**inaa, Internexin neuronal intermediate filament protein, alpha a in Danio rerio**

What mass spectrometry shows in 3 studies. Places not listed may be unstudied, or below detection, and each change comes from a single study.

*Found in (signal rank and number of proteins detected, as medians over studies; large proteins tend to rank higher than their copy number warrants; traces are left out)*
  eye | #190 of 1700 (2 studies, 120 to 270)
  telencephalon | #330 of 700 (1 study)
  medulla oblongata | #310 of 580 (1 study)
  tectum and habenula | #420 of 720 (1 study)

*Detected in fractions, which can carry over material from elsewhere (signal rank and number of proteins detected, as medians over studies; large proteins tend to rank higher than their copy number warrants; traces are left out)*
  retina photoreceptors, outer segments | #76 of 1000 (1 study)

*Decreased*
  whole eyes of adult zebrafish | bbs1 knockout vs wild type | 4.3× (n=4)